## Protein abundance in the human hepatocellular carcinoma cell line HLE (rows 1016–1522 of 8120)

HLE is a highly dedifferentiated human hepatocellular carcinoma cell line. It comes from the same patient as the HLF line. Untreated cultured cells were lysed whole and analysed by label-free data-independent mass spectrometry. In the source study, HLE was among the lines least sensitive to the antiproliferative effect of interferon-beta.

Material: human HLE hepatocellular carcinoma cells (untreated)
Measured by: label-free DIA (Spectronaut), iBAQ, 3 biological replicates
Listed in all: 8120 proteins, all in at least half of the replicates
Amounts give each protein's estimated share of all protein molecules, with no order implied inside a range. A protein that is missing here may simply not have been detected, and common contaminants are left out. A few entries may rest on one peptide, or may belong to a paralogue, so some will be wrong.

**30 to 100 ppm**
ABCF1
ABCF2
ACAA2
ACADM
ACADVL
ACO2
ACOT1
ACOT13
ACOT9
ACSL4
ACTL6A
ADAR
ADK
ADPRS
AFAP1
AHCYL2
AIP
AKAP12
AKR7A2
ALDH18A1
ALDH9A1
ANKRD40
AP1M1
AP2A1
AP2S1
AP3S1
APBB1IP
APEH
ARFGAP1
ARHGAP1
ARL1
ARL2
ARPC1B
ATG12
ATL3
ATP6V0D1
ATP6V1A
ATP6V1E1
ATP6V1G1
ATXN10
B2M
BAG3
BAG6
BASP1
BAX
BCAT1
BCLAF1
BLMH
BRIX1
BSG
BUD31
BYSL
BZW2
C11orf68
CALD1
CAPG
CAPN1
CARS1
CAT
CBR3
CCDC25
CCDC47
CCDC6
CCDC86
CCN1
CD2BP2
CDC5L
CHCHD3
CHLSN
CHMP5
CIAO2B
CIAPIN1
CISD2
CKAP4
CKAP5
CKS1B
CLINT1
CMC1
CNP
COA3
COLGALT1
COMT
COPB2
COPG1
COPS2
COPS4
COPS6
COQ6
CPA4
CPNE3
CPSF7
CRK
CRKL
CRTAP
CSNK2A2
CSTF2
CTBP2
CTNNBL1
CWC15
DAG1
DCPS
DCTN1
DCTN3
DDX19A
DDX23
DENR
DHCR7
DIMT1
DLST
DNAJA2
DNAJA3
DNAJB1
DNAJC7
DNPH1
DPM3
DPP3
DR1
DYNC1I2
DYNC1LI1
EBP
ECH1
ECHDC1
ECI1
EEA1
EFCAB13
EGFR
EHD3
EHD4
EIF1AD
EIF2AK2
EIF5B
EMC2
EMC7
ENAH
ENSA
EPB41L2
ERAP1
ERGIC1
ERLIN1
ERLIN2
ERO1A
EXOSC4
EXOSC6
FAF2
FAHD1
FAM114A1
FHL2
FKBP10
FN3KRP
FTO
FUBP3
FXR1
FXR2
GAR1
GATD1
GCN1
GFPT1
GGCT
GIPC1
GMFB
GMPPB
GNA11
GNAI1
GNAI2
GNAI3
GNAS
GNB1
GNS
GPS1
GPX8
GRB2
GRHPR
GRWD1
GSN
GSR
GSTM3
GTF2F2
GTF2I
HADH
HAS1
HAT1
HDAC1
HEBP1
HERC4
HEXB
HGH1
HGS
HIP1R
HLA-A
HM13
HMOX2
HNRNPH2
HNRNPUL1
HS1BP3
HSD17B12
HSPBP1
HYPK
IARS2
IDH3A
IDI1
IER3IP1
IGBP1
IGF2BP2
IPO4
IPO5
ISG15
ISOC1
ITGA3
JMJD6
JPT1
KGD4
KTN1
LAMP2
LAMTOR1
LARP1
LARP4
LCP1
LGALS3
LGALS3BP
LMAN1
LMCD1
LRPAP1
LRRC40
LSM2
LSM7
LSM8
LSS
LUC7L
LUC7L2
LYPLA1
LYRM4
LYRM7
LZIC
MAGED2
MAP2K2
MAP2K3
MAT1A
MICOS13
MKI67
MLEC
MPDU1
MRPL13
MRPL15
MRPL17
MRPL23
MRPL24
MRPL41
MRPL58
MRPS17
MRPS23
MRPS28
MRPS6
MRRF
MSH2
MSH6
MTAP
MTDH
MTHFSD
MTREX
MYCBP
MYH11
MYL9
NAMPT
NANS
NAT10
NAXE
NDRG3
NDUFA13
NDUFA4
NDUFA5
NDUFA8
NDUFB4
NDUFV1
NELFE
NENF
NFU1
NHERF1
NHP2
NIBAN2
NIFK
NIPSNAP1
NIT2
NLN
NOB1
NOL7
NOSIP
NPLOC4
NSA2
NSF
NSUN2
NTMT1
NTPCR
NUDT1
NUDT2
NUDT3
NUFIP2
NUP35
NUP43
OCIAD2
ORMDL2
OSTC
P4HA1
PADI2
PAK2
PALLD
PAWR
PBDC1
PBK
PDCD10
PDLIM5
PEA15
PES1
PFAS
PGM1
PGM2
PGM3
PGP
PHF5A
PHLDA1
PIR
PLOD2
PLP2
PLS3
PNO1
PNPO
POFUT1
POLA1
POLE3
POLR1C
POR
PPAT
PPID
PPIH
PPP1R12A
PPP1R2
PPP2R2A
PPP2R5D
PRKAR2A
PRKRA
PRPF8
PRPH
PRPSAP1
PRRC1
PSAP
PSIP1
PSMD5
PSMG1
PTPN1
PTRH2
PYM1
QKI
QPRT
RAB14
RAB1A
RAB21
RAB9A
RABIF
RAD50
RAE1
RBBP7
RBM10
RBM12
RBM8A
RELA
RER1
RFC2
RFC5
RHEB
RHOC
RHOG
RIC8A
ROMO1
RPA1
RPA2
RPF2
RPL7L1
RPRD1B
RPS27A
RRM1
RRP12
RTCA
RTL8C
S100A2
SAFB2
SALL2
SAP18
SBDS
SCAMP3
SCCPDH
SCFD1
SDHA
SEC24C
SEC31A
SEC61B
SEPTIN10
SF3A2
SF3B4
SFXN3
SGTA
SLC1A5
SLC25A11
SLC25A13
SLC25A22
SLC25A24
SLC25A4
SLC35A4
SLC3A2
SMAD2
SMAP
SMC1A
SMC2
SMC3
SMIM20
SNRNP200
SNRNP40
SNRPC
SNRPF
SNW1
SNX5
SNX6
SOD2
SPCS2
SPCS3
SPR
SQSTM1
SRP68
SRP72
SRPRA
SRPRB
SRRM2
SRRT
SRSF5
SSR3
STT3A
SUCLG1
SUCLG2
SUMF2
SURF4
SYAP1
TCERG1
TFG
THRAP3
TIA1
TIAL1
TIMM13
TIMM50
TIPRL
TMA16
TMCO1
TMED9
TMEM258
TMEM33
TMEM43
TMOD3
TMX2
TMX3
TOMM40
TOMM70
TOP2A
TPX2
TRAPPC3
TRIM25
TRIP13
TRIR
TSG101
TSN
TSR1
TTC1
TUBA1C
TUBG1
TXLNA
TXNDC9
TXNRD1
UBASH3B
UBE2A
UBE2C
UBE2E3
UBE2S
UBE2T
UBE2V2
UBFD1
UBL5
UBLCP1
UBQLN1
UBTF
UGP2
UPF1
UPP1
UROD
USO1
UTP14A
UTP18
VAMP2
VAMP3
VPS4B
WARS1
WBP11
WDR12
XPNPEP1
XPO1
YAP1
YKT6
YTHDF3
ZC3H15
ZNF207
ZNRD2
ZPR1